## Proteome of human MDA-MB-231 triple-negative breast cancer cells compared with MCF-10A breast epithelial cells (1 to 194 of 1945)

Whole-cell lysates of the invasive triple-negative breast cancer line MDA-MB-231 were compared with the non-tumorigenic mammary epithelial line MCF-10A. The lines derive from different donors and are usually cultured in different media, so differences combine cancer-associated changes with line-specific and culture-related traits.

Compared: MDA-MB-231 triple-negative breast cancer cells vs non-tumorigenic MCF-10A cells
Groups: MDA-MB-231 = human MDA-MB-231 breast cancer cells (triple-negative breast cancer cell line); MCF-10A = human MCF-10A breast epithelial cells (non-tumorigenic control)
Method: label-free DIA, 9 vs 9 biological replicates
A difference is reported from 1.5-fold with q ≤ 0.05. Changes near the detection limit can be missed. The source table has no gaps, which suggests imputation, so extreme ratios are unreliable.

Of 3428 proteins tested, 985 were higher and 960 lower in “MDA-MB-231” than in “MCF-10A”.

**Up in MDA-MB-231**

| gene | accession | name | factor |
| --- | --- | --- | --- |
| TGM2 | P21980 | Protein-glutamine gamma-glutamyltransferase 2 | 320× |
| KRT19 | P08727 | Keratin, type I cytoskeletal 19 | 280× |
| FLNC | Q14315 | Filamin-C | 260× |
| ANXA6 | P08133 | Annexin A6 | 180× |
| CBR3 | O75828 | Carbonyl reductase [NADPH] 3 | 170× |
| MAP1B | P46821 | Microtubule-associated protein 1B | 110× |
| CALB2 | P22676 | Calretinin | 91× |
| TGFB1I1 | O43294 | Transforming growth factor beta-1-induced transcript 1 protein | 87× |
| UNC13D | Q70J99 | Protein unc-13 homolog D | 86× |
| IFIT1 | P09914 | Antiviral innate immune response effector IFIT1 | 78× |
| GPRC5A | Q8NFJ5 | Retinoic acid-induced protein 3 | 73× |
| AFAP1L2 | Q8N4X5 | Actin filament-associated protein 1-like 2 | 67× |
| MAGED2 | Q9UNF1 | Melanoma-associated antigen D2 | 63× |
| PODXL | O00592 | Podocalyxin | 57× |
| PAPSS2 | O95340 | Bifunctional 3'-phosphoadenosine 5'-phosphosulfate synthase 2 | 57× |
| ANTXR2 | P58335 | Anthrax toxin receptor 2 | 55× |
| PSMB10 | P40306 | Proteasome subunit beta type-10 | 49× |
| SLC37A2 | Q8TED4 | Glucose-6-phosphate exchanger SLC37A2 | 48× |
| BCAM | P50895 | Basal cell adhesion molecule | 46× |
| HSD17B11 | Q8NBQ5 | Estradiol 17-beta-dehydrogenase 11 | 46× |
| F3 | P13726 | Tissue factor | 46× |
| SEMA7A | O75326 | Semaphorin-7A | 45× |
| ISG15 | P05161 | Ubiquitin-like protein ISG15 | 41× |
| GSTM1 | P09488 | Glutathione S-transferase Mu 1 | 40× |
| L1CAM | P32004 | Neural cell adhesion molecule L1 | 40× |
| GALK1 | P51570 | Galactokinase | 37× |
| GNE | Q9Y223 | Bifunctional UDP-N-acetylglucosamine 2-epimerase/N-acetylmannosamine kinase | 36× |
| SERPINB9 | P50453 | Serpin B9 | 35× |
| TYMS | P04818 | Thymidylate synthase | 34× |
| GSTM3 | P21266 | Glutathione S-transferase Mu 3 | 33× |
| ANLN | Q9NQW6 | Anillin | 32× |
| MID1 | O15344 | E3 ubiquitin-protein ligase Midline-1 | 32× |
| SWAP70 | Q9UH65 | Switch-associated protein 70 | 31× |
| RIGI | O95786 | Antiviral innate immune response receptor RIG-I | 29× |
| MCAM | P43121 | Cell surface glycoprotein MUC18 | 26× |
| AAMDC | Q9H7C9 | Mth938 domain-containing protein | 26× |
| DDAH2 | O95865 | Putative hydrolase DDAH2 | 26× |
| CASK | O14936 | Peripheral plasma membrane protein CASK | 26× |
| GBP1 | P32455 | Guanylate-binding protein 1 | 25× |
| PRKCA | P17252 | Protein kinase C alpha type | 25× |
| APOE | P02649 | Apolipoprotein E | 24× |
| C11orf68 | Q9H3H3 | UPF0696 protein C11orf68 | 24× |
| ARAF | P10398 | Serine/threonine-protein kinase A-Raf | 23× |
| UACA | Q9BZF9 | Uveal autoantigen with coiled-coil domains and ankyrin repeats | 23× |
| ICAM1 | P05362 | Intercellular adhesion molecule 1 | 23× |
| CHMP3 | Q9Y3E7 | Charged multivesicular body protein 3 | 23× |
| KANK2 | Q63ZY3 | KN motif and ankyrin repeat domain-containing protein 2 | 22× |
| CD74 | P04233 | HLA class II histocompatibility antigen gamma chain | 22× |
| MYADM | Q96S97 | Myeloid-associated differentiation marker | 22× |
| KIF11 | P52732 | Kinesin-like protein KIF11 | 22× |
| NDC80 | O14777 | Kinetochore protein NDC80 homolog | 22× |
| AIFM2 | Q9BRQ8 | Ferroptosis suppressor protein 1 | 21× |
| HPSE | Q9Y251 | Heparanase | 21× |
| NHERF2 | Q15599 | Na(+)/H(+) exchange regulatory cofactor NHE-RF2 | 20× |
| MMP14 | P50281 | Matrix metalloproteinase-14 | 20× |
| TK1 | P04183 | Thymidine kinase, cytosolic | 20× |
| ACSL5 | Q9ULC5 | Long-chain-fatty-acid--CoA ligase 5 | 20× |
| EDIL3 | O43854 | EGF-like repeat and discoidin I-like domain-containing protein 3 | 20× |
| STXBP1 | P61764 | Syntaxin-binding protein 1 | 19× |
| STAM | Q92783 | Signal transducing adapter molecule 1 | 19× |
| TMEM59 | Q9BXS4 | Transmembrane protein 59 | 18× |
| SMNDC1 | O75940 | Survival of motor neuron-related-splicing factor 30 | 18× |
| FMNL1 | O95466 | Formin-like protein 1 | 18× |
| UBE2C | O00762 | Ubiquitin-conjugating enzyme E2 C | 18× |
| ERBIN | Q96RT1 | Erbin | 18× |
| SPATS2L | Q9NUQ6 | SPATS2-like protein | 18× |
| FNDC3B | Q53EP0 | Fibronectin type III domain-containing protein 3B | 18× |
| ADGRE5 | P48960 | Adhesion G protein-coupled receptor E5 | 18× |
| CPPED1 | Q9BRF8 | Serine/threonine-protein phosphatase CPPED1 | 17× |
| DUSP3 | P51452 | Dual specificity protein phosphatase 3 | 17× |
| NIBAN1 | Q9BZQ8 | Protein Niban 1 | 17× |
| HYI | Q5T013 | Putative hydroxypyruvate isomerase | 17× |
| PIN1 | Q13526 | Peptidyl-prolyl cis-trans isomerase NIMA-interacting 1 | 17× |
| ARHGAP17 | Q68EM7 | Rho GTPase-activating protein 17 | 17× |
| ALDH2 | P05091 | Aldehyde dehydrogenase, mitochondrial | 16× |
| NELFA | Q9H3P2 | Negative elongation factor A | 16× |
| POGLUT3 | Q7Z4H8 | Protein O-glucosyltransferase 3 | 16× |
| FBP1 | P09467 | Fructose-1,6-bisphosphatase 1 | 16× |
| GBP2 | P32456 | Guanylate-binding protein 2 | 16× |
| PHYHD1 | Q5SRE7 | Phytanoyl-CoA dioxygenase domain-containing protein 1 | 16× |
| IFIT3 | O14879 | Interferon-induced protein with tetratricopeptide repeats 3 | 16× |
| GRB2 | P62993 | Growth factor receptor-bound protein 2 | 15× |
| IFI35 | P80217 | Interferon-induced 35 kDa protein | 15× |
| EPN1 | Q9Y6I3 | Epsin-1 | 15× |
| ARMC6 | Q6NXE6 | Armadillo repeat-containing protein 6 | 15× |
| PRKCI | P41743 | Protein kinase C iota type | 15× |
| AFAP1 | Q8N556 | Actin filament-associated protein 1 | 15× |
| CCDC9 | Q9Y3X0 | Coiled-coil domain-containing protein 9 | 14× |
| UCK2 | Q9BZX2 | Uridine-cytidine kinase 2 | 14× |
| ARFIP2 | P53365 | Arfaptin-2 | 14× |
| CCN1 | O00622 | CCN family member 1 | 13× |
| RBPJ | Q06330 | Recombining binding protein suppressor of hairless | 13× |
| GCLM | P48507 | Glutamate--cysteine ligase regulatory subunit | 13× |
| DHFR | P00374 | Dihydrofolate reductase | 13× |
| TBC1D13 | Q9NVG8 | TBC1 domain family member 13 | 12× |
| ECE1 | P42892 | Endothelin-converting enzyme 1 | 12× |
| UBE2R2 | Q712K3 | Ubiquitin-conjugating enzyme E2 R2 | 12× |

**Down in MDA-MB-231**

| gene | protein id | name | factor |
| --- | --- | --- | --- |
| SERPINB5 | P36952 | Serpin B5 | 4500× |
| S100A8 | P05109 | Protein S100-A8 | 1600× |
| S100A9 | P06702 | Protein S100-A9 | 960× |
| ANPEP | P15144 | Aminopeptidase N | 270× |
| S100A14 | Q9HCY8 | Protein S100-A14 | 220× |
| CKMT1A | P12532 | Creatine kinase U-type, mitochondrial | 210× |
| ANXA8 | P13928 | Annexin A8 | 190× |
| LAMA3 | Q16787 | Laminin subunit alpha-3 | 180× |
| MTHFD2 | P13995 | Bifunctional methylenetetrahydrofolate dehydrogenase/cyclohydrolase, mitochondrial | 160× |
| PKP3 | Q9Y446 | Plakophilin-3 | 160× |
| TGFBI | Q15582 | Transforming growth factor-beta-induced protein ig-h3 | 140× |
| CTSC | P53634 | Dipeptidyl peptidase 1 | 120× |
| XPNPEP3 | Q9NQH7 | Xaa-Pro aminopeptidase 3 | 120× |
| DSG3 | P32926 | Desmoglein-3 | 100× |
| GM2A | P17900 | Ganglioside GM2 activator | 100× |
| CA2 | P00918 | Carbonic anhydrase 2 | 97× |
| NIPSNAP2 | O75323 | Protein NipSnap homolog 2 | 93× |
| LAMC2 | Q13753 | Laminin subunit gamma-2 | 93× |
| NQO1 | P15559 | NAD(P)H dehydrogenase [quinone] 1 | 91× |
| ASS1 | P00966 | Argininosuccinate synthase | 77× |
| TRIM29 | Q14134 | Tripartite motif-containing protein 29 | 75× |
| STOM | P27105 | Stomatin | 74× |
| DCXR | Q7Z4W1 | L-xylulose reductase | 73× |
| BCKDHA | P12694 | 2-oxoisovalerate dehydrogenase subunit alpha, mitochondrial | 70× |
| FAM83H | Q6ZRV2 | Protein FAM83H | 66× |
| NAPRT | Q6XQN6 | Nicotinate phosphoribosyltransferase | 62× |
| COQ9 | O75208 | Ubiquinone biosynthesis protein COQ9, mitochondrial | 62× |
| SLC16A1 | P53985 | Monocarboxylate transporter 1 | 61× |
| HSD17B8 | Q92506 | (3R)-3-hydroxyacyl-CoA dehydrogenase | 55× |
| RPL22L1 | Q6P5R6 | Ribosomal protein eL22-like | 52× |
| HMGN5 | P82970 | High mobility group nucleosome-binding domain-containing protein 5 | 52× |
| SH3PXD2B | A1X283 | SH3 and PX domain-containing protein 2B | 49× |
| LAD1 | O00515 | Ladinin-1 | 46× |
| SEC14L2 | O76054 | SEC14-like protein 2 | 45× |
| IRF6 | O14896 | Interferon regulatory factor 6 | 44× |
| TMEM70 | Q9BUB7 | Transmembrane protein 70, mitochondrial | 43× |
| ALOX15B | O15296 | Polyunsaturated fatty acid lipoxygenase ALOX15B | 39× |
| DGKA | P23743 | Diacylglycerol kinase alpha | 38× |
| TP53I3 | Q53FA7 | Quinone oxidoreductase PIG3 | 37× |
| CES2 | O00748 | Cocaine esterase | 37× |
| MUC1 | P15941 | Mucin-1 | 36× |
| H1-3 | P16402 | Histone H1.3 | 34× |
| KYNU | Q16719 | Kynureninase | 34× |
| TNS4 | Q8IZW8 | Tensin-4 | 33× |
| FDXR | P22570 | NADPH:adrenodoxin oxidoreductase, mitochondrial | 32× |
| SARG | Q9BW04 | Specifically androgen-regulated gene protein | 31× |
| SOD2 | P04179 | Superoxide dismutase [Mn], mitochondrial | 31× |
| PCCB | P05166 | Propionyl-CoA carboxylase beta chain, mitochondrial | 29× |
| VSNL1 | P62760 | Visinin-like protein 1 | 29× |
| S100A2 | P29034 | Protein S100-A2 | 28× |
| NDUFA12 | Q9UI09 | NADH dehydrogenase [ubiquinone] 1 alpha subcomplex subunit 12 | 28× |
| MMAB | Q96EY8 | Corrinoid adenosyltransferase MMAB | 27× |
| NDUFV3 | P56181 | NADH dehydrogenase [ubiquinone] flavoprotein 3, mitochondrial | 27× |
| APOOL | Q6UXV4 | MICOS complex subunit MIC27 | 27× |
| ALDH1L2 | Q3SY69 | Mitochondrial 10-formyltetrahydrofolate dehydrogenase | 26× |
| EPPK1 | P58107 | Epiplakin | 26× |
| FNDC3A | Q9Y2H6 | Fibronectin type-III domain-containing protein 3A | 25× |
| LYPLAL1 | Q5VWZ2 | Lysophospholipase-like protein 1 | 25× |
| COL17A1 | Q9UMD9 | Collagen alpha-1(XVII) chain | 24× |
| PTGR3 | Q8N4Q0 | Prostaglandin reductase 3 | 24× |
| CRIP2 | P52943 | Cysteine-rich protein 2 | 23× |
| RPF2 | Q9H7B2 | Ribosome production factor 2 homolog | 23× |
| LAMB3 | Q13751 | Laminin subunit beta-3 | 22× |
| NDUFA6 | P56556 | NADH dehydrogenase [ubiquinone] 1 alpha subcomplex subunit 6 | 22× |
| GLUL | P15104 | Glutamine synthetase | 22× |
| CASP1 | P29466 | Caspase-1 | 22× |
| NDUFA11 | Q86Y39 | NADH dehydrogenase [ubiquinone] 1 alpha subcomplex subunit 11 | 21× |
| PHGDH | O43175 | D-3-phosphoglycerate dehydrogenase | 20× |
| DPYSL3 | Q14195 | Dihydropyrimidinase-related protein 3 | 19× |
| ACSF3 | Q4G176 | Malonate--CoA ligase ACSF3, mitochondrial | 18× |
| YARS2 | Q9Y2Z4 | Tyrosine--tRNA ligase, mitochondrial | 18× |
| NDUFA7 | O95182 | NADH dehydrogenase [ubiquinone] 1 alpha subcomplex subunit 7 | 18× |
| ETFDH | Q16134 | Electron transfer flavoprotein-ubiquinone oxidoreductase, mitochondrial | 18× |
| DHTKD1 | Q96HY7 | 2-oxoadipate dehydrogenase complex component E1 | 17× |
| FSCN1 | Q16658 | Fascin | 17× |
| OXCT1 | P55809 | Succinyl-CoA:3-ketoacid coenzyme A transferase 1, mitochondrial | 17× |
| PTGFRN | Q9P2B2 | Prostaglandin F2 receptor negative regulator | 17× |
| DBT | P11182 | Lipoamide acyltransferase component of branched-chain alpha-keto acid dehydrogenase complex, mitochondrial | 16× |
| FAHD1 | Q6P587 | Oxaloacetate tautomerase FAHD1, mitochondrial | 16× |
| UCHL1 | P09936 | Ubiquitin carboxyl-terminal hydrolase isozyme L1 | 15× |
| JUP | P14923 | Junction plakoglobin | 15× |
| SLC12A2 | P55011 | Solute carrier family 12 member 2 | 15× |
| FKBP5 | Q13451 | Peptidyl-prolyl cis-trans isomerase FKBP5 | 15× |
| TMX4 | Q9H1E5 | Thioredoxin-related transmembrane protein 4 | 14× |
| MRPL47 | Q9HD33 | Large ribosomal subunit protein uL29m | 14× |
| AKR1C2 | P52895 | Aldo-keto reductase family 1 member C2 | 14× |
| FKBP10 | Q96AY3 | Peptidyl-prolyl cis-trans isomerase FKBP10 | 14× |
| DSP | P15924 | Desmoplakin | 14× |
| FDFT1 | P37268 | Squalene synthase | 13× |
| FBXO22 | Q8NEZ5 | F-box only protein 22 | 13× |
| RAB27B | O00194 | Ras-related protein Rab-27B | 13× |
| SKIC8 | Q9GZS3 | Superkiller complex protein 8 | 13× |
| MAOA | P21397 | Amine oxidase [flavin-containing] A | 12× |
| SELENOF | O60613 | Selenoprotein F | 12× |
| SCPEP1 | Q9HB40 | Retinoid-inducible serine carboxypeptidase | 12× |
| PDCD4 | Q53EL6 | Programmed cell death protein 4 | 12× |
| PDIA5 | Q14554 | Protein disulfide-isomerase A5 | 12× |

Lower in MDA-MB-231 are basal epithelial proteins such as serpin B5, S100A8 and S100A9, laminin-332 chains (LAMA3, LAMC2), plakophilin-3 and desmoglein-3, along with NQO1, which this line is known to lack functionally. Higher are transglutaminase 2, keratin 19, filamin-C, L1CAM and podocalyxin, as well as interferon-stimulated proteins such as ISG15, IFIT1 and the immunoproteasome subunit PSMB10. The nine replicates per line are three cell pellets, each analysed in triplicate, so they reflect three biological samples.